dco (Discs overgrown protein kinase) in Drosophila melanogaster [O76324]

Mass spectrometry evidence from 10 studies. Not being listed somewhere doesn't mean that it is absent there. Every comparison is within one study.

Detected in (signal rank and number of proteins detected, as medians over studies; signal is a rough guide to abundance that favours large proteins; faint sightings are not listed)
* S2R+ cells [rank 1600 of 4200 (1 study)]
* head [rank 2700 of 5300 (3 studies, 2400 to 2800)]
* prepupa [rank 3900 of 6900 (1 study)]

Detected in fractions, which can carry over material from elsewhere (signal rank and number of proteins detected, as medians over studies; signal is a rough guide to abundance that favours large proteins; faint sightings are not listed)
* embryo, nucleus [rank 230 of 3600 (1 study)]
* embryo, nuclear matrix [rank 230 of 1300 (1 study)]
* L2-4 cells, chromatin [rank 810 of 3400 (1 study)]

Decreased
* P. entomophila infection (16 h) vs uninfected — dissected guts of adult female Drosophila melanogaster — 1.5-fold (n=5)

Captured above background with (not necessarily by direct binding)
* Hrp48-GFP pull-down vs GFP alone — anti-GFP pull-downs from ovaries of transgenic Drosophila melanogaster flies — 38-fold (n=3)
* Vasa-GFP pull-down vs GFP alone — anti-GFP pull-downs from ovaries of transgenic Drosophila melanogaster flies — 17-fold (n=3)